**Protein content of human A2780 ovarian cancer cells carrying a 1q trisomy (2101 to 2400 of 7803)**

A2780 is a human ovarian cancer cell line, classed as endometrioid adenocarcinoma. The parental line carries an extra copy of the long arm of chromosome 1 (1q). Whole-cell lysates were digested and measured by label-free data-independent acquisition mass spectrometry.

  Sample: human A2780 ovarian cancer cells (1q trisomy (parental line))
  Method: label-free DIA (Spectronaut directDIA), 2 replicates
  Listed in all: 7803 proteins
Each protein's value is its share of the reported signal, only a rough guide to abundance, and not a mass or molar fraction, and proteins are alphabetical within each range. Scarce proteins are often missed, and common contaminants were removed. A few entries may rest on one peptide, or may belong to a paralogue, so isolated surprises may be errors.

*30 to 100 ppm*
  Abl interactor 2 (ABI2) [Q9NYB9]
  Complex I assembly factor ACAD9, mitochondrial (ACAD9) [Q9H845]
  Golgi resident protein GCP60 (ACBD3) [Q9H3P7]
  Peroxisomal acyl-coenzyme A oxidase 1 (ACOX1) [Q15067]
  Beta-centractin (ACTR1B) [P42025]
  Acylphosphatase-1 (ACYP1) [P07311]
  Adipose-secreted signaling protein (ADISSP) [Q9GZN8]
  Arf-GAP domain and FG repeat-containing protein 1 (AGFG1) [P52594]
  Axin interactor, dorsalization-associated protein (AIDA) [Q96BJ3]
  AH receptor-interacting protein (AIP) [O00170]
  Aflatoxin B1 aldehyde reductase member 2 (AKR7A2) [O43488]
  Proline-rich AKT1 substrate 1 (AKT1S1) [Q96B36]
  CD166 antigen (ALCAM) [Q13740]
  Delta-1-pyrroline-5-carboxylate dehydrogenase, mitochondrial (ALDH4A1) [P30038]
  Methylmalonate-semialdehyde/malonate-semialdehyde dehydrogenase [acylating], mitochondrial (ALDH6A1) [Q02252]
  Ankyrin-2 (ANK2) [Q01484]
  Ankyrin repeat and KH domain-containing protein 1 (ANKHD1) [Q8IWZ3]
  AP-3 complex subunit mu-1 (AP3M1) [Q9Y2T2]
  ADP-ribosylation factor 6 (ARF6) [P62330]
  Rho guanine nucleotide exchange factor 2 (ARHGEF2) [Q92974]
  Armadillo repeat-containing protein 6 (ARMC6) [Q6NXE6]
  Histone chaperone ASF1B (ASF1B) [Q9NVP2]
  Outer mitochondrial transmembrane helix translocase (ATAD1) [Q8NBU5]
  Cyclic AMP-dependent transcription factor ATF-1 (ATF1) [P18846]
  Ubiquitin-like-conjugating enzyme ATG3 (ATG3) [Q9NT62]
  Plasma membrane calcium-transporting ATPase 1 (ATP2B1) [P20020]
  V-type proton ATPase subunit C 1 (ATP6V1C1) [P21283]
  BRISC and BRCA1-A complex member 1 (BABAM1) [Q9NWV8]
  BAG family molecular chaperone regulator 3 (BAG3) [O95817]
  Tyrosine-protein kinase BAZ1B (BAZ1B) [Q9UIG0]
  Basal cell adhesion molecule (BCAM) [P50895]
  Ribosome biogenesis protein BMS1 homolog (BMS1) [Q14692]
  UPF0488 protein C8orf33 (C8orf33) [Q9H7E9]
  Histone-arginine methyltransferase CARM1 (CARM1) [Q86X55]
  Catalase (CAT) [P04040]
  Core-binding factor subunit beta (CBFB) [Q13951]
  Chromobox protein homolog 8 (CBX8) [Q9HC52]
  Cyclin-K (CCNK) [O75909]
  CD151 antigen (CD151) [P48509]
  Leukocyte surface antigen CD47 (CD47) [Q08722]
  Cell division cycle protein 16 homolog (CDC16) [Q13042]
  Cyclin-dependent kinase 7 (CDK7) [P50613]
  Centrosomal protein of 170 kDa (CEP170) [Q5SW79]
  Ceramide synthase 2 (CERS2) [Q96G23]
  Cilia- and flagella-associated protein 20 (CFAP20) [Q9Y6A4]
  Coiled-coil-helix-coiled-coil-helix domain-containing protein 10, mitochondrial (CHCHD10) [Q8WYQ3]
  Chitinase domain-containing protein 1 (CHID1) [Q9BWS9]
  Chondroitin sulfate synthase 2 (CHPF) [Q8IZ52]
  Chromatin accessibility complex protein 1 (CHRAC1) [Q9NRG0]
  Chromatin target of PRMT1 protein (CHTOP) [Q9Y3Y2]
  Cytochrome c oxidase assembly factor 7 (COA7) [Q96BR5]
  Procollagen galactosyltransferase 2 (COLGALT2) [Q8IYK4]
  Coatomer subunit epsilon (COPE) [O14579]
  COP9 signalosome complex subunit 7a (COPS7A) [Q9UBW8]
  Adapter molecule crk (CRK) [P46108]
  Cartilage-associated protein (CRTAP) [O75718]
  RNA polymerase-associated protein CTR9 homolog (CTR9) [Q6PD62]
  Cytochrome P450 11B2, mitochondrial (CYP11B2) [P19099]
  Drebrin (DBN1) [Q16643]
  DDB1- and CUL4-associated factor 13 (DCAF13) [Q9NV06]
  Deoxycytidine kinase (DCK) [P27707]
  Dynactin subunit 1 (DCTN1) [Q14203]
  DCN1-like protein 1 (DCUN1D1) [Q96GG9]
  Probable ATP-dependent RNA helicase DDX10 (DDX10) [Q13206]
  Probable ATP-dependent RNA helicase DDX20 (DDX20) [Q9UHI6]
  ATP-dependent RNA helicase DDX24 (DDX24) [Q9GZR7]
  ATP-dependent RNA helicase DDX39A (DDX39A) [O00148]
  Probable ATP-dependent RNA helicase DDX41 (DDX41) [Q9UJV9]
  Derlin-1 (DERL1) [Q9BUN8]
  7-dehydrocholesterol reductase (DHCR7) [Q9UBM7]
  Pre-mRNA-splicing factor ATP-dependent RNA helicase DHX16 (DHX16) [O60231]
  ATP-dependent DNA/RNA helicase DHX36 (DHX36) [Q9H2U1]
  Probable ATP-dependent RNA helicase DHX37 (DHX37) [Q8IY37]
  Disks large homolog 1 (DLG1) [Q12959]
  DnaJ homolog subfamily C member 11 (DNAJC11) [Q9NVH1]
  DnaJ homolog subfamily C member 3 (DNAJC3) [Q13217]
  Deoxyribonuclease-2-alpha (DNASE2) [O00115]
  5-hydroxymethyl-dUMP N-hydrolase (DNPH1) [O43598]
  Deoxynucleotidyltransferase terminal-interacting protein 2 (DNTTIP2) [Q5QJE6]
  Deoxyhypusine hydroxylase (DOHH) [Q9BU89]
  Dolichol-phosphate mannosyltransferase subunit 3 (DPM3) [Q9P2X0]
  Desmoglein-2 (DSG2) [Q14126]
  D-aminoacyl-tRNA deacylase 1 (DTD1) [Q8TEA8]
  Dual specificity protein phosphatase 12 (DUSP12) [Q9UNI6]
  Eukaryotic initiation factor 4A-II (EIF4A2) [Q14240]
  Elongator complex protein 1 (ELP1) [O95163]
  Elongator complex protein 3 (ELP3) [Q9H9T3]
  ER membrane protein complex subunit 3 (EMC3) [Q9P0I2]
  Endoplasmic reticulum-Golgi intermediate compartment protein 1 (ERGIC1) [Q969X5]
  ESF1 homolog (ESF1) [Q9H501]
  Acyl-CoA 6-desaturase (FADS2) [O95864]
  Protein FAM98B (FAM98B) [Q52LJ0]
  F-box only protein 2 (FBXO2) [Q9UK22]
  F-box only protein 22 (FBXO22) [Q8NEZ5]
  Fermitin family homolog 1 (FERMT1) [Q9BQL6]
  Filamin-B (FLNB) [O75369]
  FRAS1-related extracellular matrix protein 2 (FREM2) [Q5SZK8]
  Fascin (FSCN1) [Q16658]
  UDP-glucose 4-epimerase (GALE) [Q14376]
  Glycine cleavage system H protein, mitochondrial (GCSH) [P23434]
  Growth hormone-inducible transmembrane protein (GHITM) [Q9H3K2]
  Glucose-induced degradation protein 8 homolog (GID8) [Q9NWU2]
  DNA replication complex GINS protein PSF3 (GINS3) [Q9BRX5]
  DNA replication complex GINS protein SLD5 (GINS4) [Q9BRT9]
  Beta-galactosidase (GLB1) [P16278]
  Guanine nucleotide-binding protein subunit alpha-11 (GNA11) [P29992]
  Guanine nucleotide-binding protein G(i) subunit alpha-2 (GNAI2) [P04899]
  Guanine nucleotide-binding protein G(s) subunit alpha isoforms short (GNAS) [P63092]
  Gephyrin (GPHN) [Q9NQX3]
  Glutathione S-transferase theta-2B (GSTT2B) [P0CG30]
  Hydroxyacylglutathione hydrolase, mitochondrial (HAGH) [Q16775]
  3-hydroxyisobutyrate dehydrogenase, mitochondrial (HIBADH) [P31937]
  Hexokinase-2 (HK2) [P52789]
  Hemicentin-1 (HMCN1) [Q96RW7]
  Non-histone chromosomal protein HMG-17 (HMGN2/HMGN3) [P05204]
  Integrator complex subunit 11 (INTS11) [Q5TA45]
  Integrator complex subunit 3 (INTS3) [Q68E01]
  Importin-11 (IPO11) [Q9UI26]
  Protein jagunal homolog 1 (JAGN1) [Q8N5M9]
  Lysine-specific demethylase 3B (KDM3B) [Q7LBC6]
  Kinesin light chain 4 (KLC4) [Q9NSK0]
  Importin subunit alpha-3 (KPNA4) [O00629]
  Ragulator complex protein LAMTOR3 (LAMTOR3) [Q9UHA4]
  LanC-like protein 2 (LANCL2) [Q9NS86]
  La-related protein 4 (LARP4) [Q71RC2]
  Ribosomal biogenesis protein LAS1L (LAS1L) [Q9Y4W2]
  DNA ligase 3 (LIG3) [P49916]
  LIM domain-containing protein 1 (LIMD1) [Q9UGP4]
  Protein lin-7 homolog A (LIN7A) [O14910]
  Protein LSM14 homolog A (LSM14A) [Q8ND56]
  Tyrosine-protein kinase Lyn (LYN) [P07948]
  LysM and putative peptidoglycan-binding domain-containing protein 1 (LYSMD1) [Q96S90]
  Protein MAK16 homolog (MAK16) [Q9BXY0]
  NADP-dependent malic enzyme (ME1) [P48163]
  Protein MIX23 (MIX23) [Q4VC31]
  MMS19 nucleotide excision repair protein homolog (MMS19) [Q96T76]
  DNA-3-methyladenine glycosylase (MPG) [P29372]
  Large ribosomal subunit protein uL10m (MRPL10) [Q7Z7H8]
  Large ribosomal subunit protein uL15m (MRPL15) [Q9P015]
  Large ribosomal subunit protein uL2m (MRPL2) [Q5T653]
  Large ribosomal subunit protein bL28m (MRPL28) [Q13084]
  Large ribosomal subunit protein mL44 (MRPL44) [Q9H9J2]
  Large ribosomal subunit protein mL46 (MRPL46) [Q9H2W6]
  Large ribosomal subunit protein mL54 (MRPL54) [Q6P161]
  Large ribosomal subunit protein bL9m (MRPL9) [Q9BYD2]
  Small ribosomal subunit protein uS17m (MRPS17) [Q9Y2R5]
  Mitochondrial fission process protein 1 (MTFP1) [Q9UDX5]
  Phosphatidylinositol-3,5-bisphosphate 3-phosphatase MTMR6 (MTMR6) [Q9Y217]
  Myosin-14 (MYH14) [Q7Z406]
  NGFI-A-binding protein 2 (NAB2) [Q15742]
  Nuclear cap-binding protein subunit 2 (NCBP2) [P52298]
  NADH dehydrogenase [ubiquinone] 1 alpha subcomplex subunit 11 (NDUFA11) [Q86Y39]
  NADH dehydrogenase [ubiquinone] 1 alpha subcomplex subunit 6 (NDUFA6) [P56556]
  NADH dehydrogenase [ubiquinone] 1 alpha subcomplex assembly factor 3 (NDUFAF3) [Q9BU61]
  NADH dehydrogenase [ubiquinone] iron-sulfur protein 5 (NDUFS5) [O43920]
  Nectin-2 (NECTIN2) [Q92692]
  Negative elongation factor B (NELFB) [Q8WX92]
  Ribosome quality control complex subunit NEMF (NEMF) [O60524]
  NIF3-like protein 1 (NIF3L1) [Q9GZT8]
  Deaminated glutathione amidase (NIT1) [Q86X76]
  Nicotinamide N-methyltransferase (NNMT) [P40261]
  Nucleolar complex protein 2 homolog (NOC2L) [Q9Y3T9]
  Nucleolar protein 14 (NOP14) [P78316]
  Nitric oxide synthase-interacting protein (NOSIP) [Q9Y314]
  Nucleoplasmin-3 (NPM3) [O75607]
  Nuclear receptor-binding protein (NRBP1) [Q9UHY1]
  Nurim (NRM) [Q8IXM6]
  5'(3')-deoxyribonucleotidase, cytosolic type (NT5C) [Q8TCD5]
  Cytosolic Fe-S cluster assembly factor NUBP1 (NUBP1) [P53384]
  Oxidized purine nucleoside triphosphate hydrolase (NUDT1) [P36639]
  Diphosphoinositol polyphosphate phosphohydrolase 3-alpha (NUDT10/NUDT11) [Q8NFP7]
  Tudor-interacting repair regulator protein (NUDT16L1) [Q9BRJ7]
  FMR1-interacting protein NUFIP2 (NUFIP2) [Q7Z417]
  Nuclear pore complex protein Nup153 (NUP153) [P49790]
  Nucleoporin NUP188 (NUP188) [Q5SRE5]
  Nuclear pore membrane glycoprotein 210 (NUP210) [Q8TEM1]
  Nucleoporin NUP35 (NUP35) [Q8NFH5]
  Nucleoporin Nup37 (NUP37) [Q8NFH4]
  2'-5'-oligoadenylate synthase-like protein (OASL) [Q15646]
  Protein O-GlcNAcase (OGA) [O60502]
  Origin recognition complex subunit 2 (ORC2) [Q13416]
  Protein kinase C and casein kinase substrate in neurons protein 2 (PACSIN2) [Q9UNF0]
  Protein mono-ADP-ribosyltransferase PARP9 (PARP9) [Q8IXQ6]
  Choline-phosphate cytidylyltransferase B (PCYT1B) [Q9Y5K3]
  Sister chromatid cohesion protein PDS5 homolog A (PDS5A) [Q29RF7]
  Protein pelota homolog (PELO) [Q9BRX2]
  Xaa-Pro dipeptidase (PEPD) [P12955]
  Peroxisomal membrane protein PEX14 (PEX14) [O75381]
  Peroxisomal biogenesis factor 19 (PEX19) [P40855]
  Prefoldin subunit 4 (PFDN4) [Q9NQP4]
  Phosphorylated adapter RNA export protein (PHAX) [Q9H814]
  PHD finger protein 10 (PHF10) [Q8WUB8]
  Phosphatidylinositol 4-phosphate 3-kinase C2 domain-containing subunit alpha (PIK3C2A) [O00443]
  Serine/threonine-protein kinase N2 (PKN2) [Q16513]
  Putative phospholipase B-like 2 (PLBD2) [Q8NHP8]
  1-phosphatidylinositol 4,5-bisphosphate phosphodiesterase eta-1 (PLCH1) [Q4KWH8]
  Perilipin-3 (PLIN3) [O60664]
  DNA polymerase epsilon subunit 3 (POLE3) [Q9NRF9]
  DNA-directed RNA polymerase I subunit RPA1 (POLR1A) [O95602]
  DNA-directed RNA polymerase II subunit RPB4 (POLR2D) [O15514]
  Phosphopantothenate--cysteine ligase (PPCS) [Q9HAB8]
  Peptidyl-prolyl cis-trans isomerase H (PPIH) [O43447]
  Serine/threonine-protein phosphatase PP1-gamma catalytic subunit (PPP1CC) [P36873]
  Protein phosphatase 1 regulatory subunit 14B (PPP1R14B) [Q96C90]
  Inactive tyrosine-protein kinase PRAG1 (PRAG1) [Q86YV5]
  Pre-mRNA-splicing factor 38A (PRPF38A) [Q8NAV1]
  Proteasome assembly chaperone 2 (PSMG2) [Q969U7]
  Pentatricopeptide repeat-containing protein 2, mitochondrial (PTCD2) [Q8WV60]
  Prostaglandin E synthase 2 (PTGES2) [Q9H7Z7]
  Prostaglandin F2 receptor negative regulator (PTGFRN) [Q9P2B2]
  Tyrosine-protein phosphatase non-receptor type 1 (PTPN1) [P18031]
  Nicotinate-nucleotide pyrophosphorylase [carboxylating] (QPRT) [Q15274]
  Ras-related protein Rab-1A (RAB1A) [P62820]
  Geranylgeranyl transferase type-2 subunit alpha (RABGGTA) [Q92696]
  DNA repair protein RAD50 (RAD50) [Q92878]
  Retinoic acid-induced protein 1 (RAI1) [Q7Z5J4]
  Receptor expression-enhancing protein 6 (REEP6) [Q96HR9]
  Protein RER1 (RER1) [O15258]
  RanBP2-like and GRIP domain-containing protein 3 (RGPD3) [A6NKT7]
  Telomere-associated protein RIF1 (RIF1) [Q5UIP0]
  Ribosomal oxygenase 1 (RIOX1) [Q9H6W3]
  Ribonuclease H2 subunit A (RNASEH2A) [O75792]
  Ribosomal protein eL42-like (RPL36AL) [Q969Q0]
  Small ribosomal subunit protein uS14 (RPS29) [P62273]
  U3 small nucleolar RNA-interacting protein 2 (RRP9) [O43818]
  RNA 3'-terminal phosphate cyclase (RTCA) [O00442]
  RNA polymerase-associated protein RTF1 homolog (RTF1) [Q92541]
  Reticulon-2 (RTN2) [O75298]
  RWD domain-containing protein 2B (RWDD2B) [P57060]
  Stearoyl-CoA desaturase (SCD) [O00767]
  Protein SEC13 homolog (SEC13) [P55735]
  Protein transport protein Sec24B (SEC24B) [O95487]
  Translocation protein SEC62 (SEC62) [Q99442]
  Nucleoporin SEH1 (SEH1L) [Q96EE3]
  Sentrin-specific protease 3 (SENP3) [Q9H4L4]
  Adapter SH3BGRL (SH3BGRL) [O75368]
  SH3 domain-binding glutamic acid-rich-like protein 3 (SH3BGRL3) [Q9H299]
  Shiftless antiviral inhibitor of ribosomal frameshifting protein (SHFL) [Q9NUL5]
  Serine hydroxymethyltransferase, cytosolic (SHMT1) [P34896]
  Sigma non-opioid intracellular receptor 1 (SIGMAR1) [Q99720]
  Neutral amino acid transporter A (SLC1A4) [P43007]
  Solute carrier family 2, facilitated glucose transporter member 3 (SLC2A3) [P11169]
  Small integral membrane protein 12 (SMIM12) [Q96EX1]
  Survival motor neuron protein (SMN1) [Q16637]
  SNARE-associated protein Snapin (SNAPIN) [O95295]
  Sterol O-acyltransferase 1 (SOAT1) [P35610]
  C-Jun-amino-terminal kinase-interacting protein 4 (SPAG9) [O60271]
  RNA polymerase II subunit A C-terminal domain phosphatase SSU72 (SSU72) [Q9NP77]
  Double-stranded RNA-binding protein Staufen homolog 2 (STAU2) [Q9NUL3]
  Striatin-4 (STRN4) [Q9NRL3]
  Syntaxin-7 (STX7) [O15400]
  Succinate--CoA ligase [GDP-forming] subunit beta, mitochondrial (SUCLG2) [Q96I99]
  Transcription elongation factor SPT4 (SUPT4H1) [P63272]
  Symplekin (SYMPK) [Q92797]
  Nesprin-2 (SYNE2) [Q8WXH0]
  Tax1-binding protein 3 (TAX1BP3) [O14907]
  Tubulin-specific chaperone C (TBCC) [Q15814]
  Protein THEM6 (THEM6) [Q8WUY1]
  THO complex subunit 1 (THOC1) [Q96FV9]
  Mitochondrial import inner membrane translocase subunit Tim23 (TIMM23) [O14925]
  Mitochondrial import inner membrane translocase subunit Tim8 A (TIMM8A) [O60220]
  Mitochondrial import inner membrane translocase subunit Tim9 (TIMM9) [Q9Y5J7]
  Transmembrane 9 superfamily member 2 (TM9SF2) [Q99805]
  Calcium load-activated calcium channel (TMCO1) [Q9UM00]
  Transmembrane emp24 domain-containing protein 4 (TMED4) [Q7Z7H5]
  Protein O-mannosyl-transferase TMEM260 (TMEM260) [Q9NX78]
  Transmembrane protein 43 (TMEM43) [Q9BTV4]
  Tropomodulin-3 (TMOD3) [Q9NYL9]
  Transmembrane and ubiquitin-like domain-containing protein 1 (TMUB1) [Q9BVT8]
  Thioredoxin-related transmembrane protein 2 (TMX2) [Q9Y320]
  Transportin-3 (TNPO3) [Q9Y5L0]
  Target of EGR1 protein 1 (TOE1) [Q96GM8]
  Tripeptidyl-peptidase 1 (TPP1) [O14773]
  Telomerase RNA component interacting RNase (TRIR) [Q9BQ61]
  tRNA (guanine(26)-N(2))-dimethyltransferase (TRMT1) [Q9NXH9]
  tRNA (guanine(27)-N(2))-dimethyltransferase (TRMT1L) [Q7Z2T5]
  tRNA-splicing endonuclease subunit Sen34 (TSEN34) [Q9BSV6]
  Translin-associated factor X-interacting protein 1 (TSNAXIP1) [Q2TAA8]
  Tetratricopeptide repeat protein 1 (TTC1) [Q99614]
  Twinfilin-2 (TWF2) [Q6IBS0]
  Thioredoxin domain-containing protein 9 (TXNDC9) [O14530]
  Ubiquitin-associated protein 2 (UBAP2) [Q5T6F2]
  Ubiquitin-conjugating enzyme E2 R2 (UBE2R2) [Q712K3]
  Ubiquitin conjugation factor E4 B (UBE4B) [O95155]
  Uridine-cytidine kinase 1 (UCK1) [Q9HA47]
  Ubiquitin carboxyl-terminal hydrolase 9X (USP9X) [Q93008]
  U3 small nucleolar RNA-associated protein 25 homolog (UTP25) [Q68CQ4]
  U3 small nucleolar RNA-associated protein 6 homolog (UTP6) [Q9NYH9]
  Vitamin K epoxide reductase complex subunit 1-like protein 1 (VKORC1L1) [Q8N0U8]
  Vacuolar protein sorting-associated protein 11 homolog (VPS11) [Q9H270]
  Vacuolar protein sorting-associated protein 51 homolog (VPS51) [Q9UID3]
  WD repeat-containing protein 75 (WDR75) [Q8IWA0]
  Pre-mRNA-splicing factor SYF1 (XAB2) [Q9HCS7]
  Tyrosine-protein kinase Yes (YES1) [P07947]
  Transcriptional repressor protein YY1 (YY1) [P25490]
  Zinc finger CCCH domain-containing protein 14 (ZC3H14) [Q6PJT7]
  Zinc finger CCCH-type antiviral protein 1-like (ZC3HAV1L) [Q96H79]
  Zinc finger CCHC domain-containing protein 3 (ZCCHC3) [Q9NUD5]
  Zinc finger MYM-type protein 3 (ZMYM3) [Q14202]
  Protein ZNRD2 (ZNRD2) [O60232]